## ham-3 (Striatin Pro11), Neurospora crassa [Q7SCF4]

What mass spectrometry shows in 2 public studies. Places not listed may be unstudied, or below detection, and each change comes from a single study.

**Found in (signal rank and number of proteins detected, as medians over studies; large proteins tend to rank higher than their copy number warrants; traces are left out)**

  mycelium  no. 1500 of 3600 (1 study)
  conidia  no. 1500 of 3600 (1 study)
  cultured cells  no. 2200 of 3600 (1 study)